NUP57 (Nucleoporin NUP57), Saccharomyces cerevisiae

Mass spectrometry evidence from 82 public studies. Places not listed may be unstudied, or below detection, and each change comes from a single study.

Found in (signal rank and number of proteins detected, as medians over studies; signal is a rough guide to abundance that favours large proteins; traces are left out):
- cultured cells — rank 1100 of 3300 (70 studies, middle half 900 to 1300)
- meiotic cells — rank 1200 of 2600 (1 study)
- colonies — rank 1400 of 2500 (1 study)

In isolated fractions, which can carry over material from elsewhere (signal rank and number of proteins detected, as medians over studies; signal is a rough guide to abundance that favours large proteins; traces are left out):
- cultured cells, 6,000 g pellet — rank 310 of 4000 (1 study)
- cultured cells, chromatin — rank 510 of 4300 (2 studies, 450 to 570)
- cultured cells, 3,000 g pellet — rank 570 of 3900 (1 study)
- cultured cells, mitochondria — rank 610 of 3000 (3 studies, 390 to 730)
- cultured cells, crude membranes — rank 720 of 3500 (1 study)
- cultured cells, 1,000 g pellet — rank 850 of 3900 (1 study)
- cultured cells, 12,000 g pellet — rank 910 of 3600 (1 study)
- cultured cells, nucleus — rank 900 of 3300 (1 study)

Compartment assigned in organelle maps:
- nuclear envelope — yeast cells
- nucleus — yeast cells

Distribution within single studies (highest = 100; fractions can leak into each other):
- fractions of cultured cells: crude membranes 100, whole 86, ER membranes, Rtn1 immunoisolation 54, carbonate-washed membranes 28
- fractions of cultured cells: 100 kDa filter retentate 100, 50 kDa filter retentate 67, 30 kDa filter retentate 40
- fractions of cultured cells: 6,000 g pellet 100, 3,000 g pellet 64, 1,000 g pellet 36, 12,000 g pellet 23, down to 24,000 g pellet 2

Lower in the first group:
- chromatin fraction of alpha-factor G1-arrested Saccharomyces cerevisiae cells | Zeocin vs untreated, in wild-type cells | 2.5× (n=3)
- clarified lysate of Saccharomyces cerevisiae BY4742 cells from log-phase culture | desiccated and rehydrated soluble fraction vs total lysate | 1.9× (n=3)

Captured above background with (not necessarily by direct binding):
- anti-GFP pull-downs from rapamycin-treated Saccharomyces cerevisiae cells | eGFP-Atg8 pull-down vs untagged control | 2.1× (n=4)
- streptavidin pull-downs of biotinylated proteins from isolated mitochondria of Saccharomyces cerevisiae | intermembrane space APEX vs no APEX, wild type | quantified only in WT IMS-APEX (n=4)

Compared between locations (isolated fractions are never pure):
- high-speed sedimentation fractions of cross-linked lysate of Saccharomyces cerevisiae cells expressing Myc-tagged Tpk3 | pellet vs supernatant fraction, unstressed | 4.8× higher (n=3)
- Saccharomyces cerevisiae cells expressing Elo3 bait grown in SCD complete medium | Elo3-isolated ER membranes vs whole cell lysate | 1.8× lower (n=3)
- Saccharomyces cerevisiae cells expressing Rtn1 bait grown in SCD complete medium | Rtn1-isolated ER membranes vs whole cell lysate | 2.2× lower (n=3)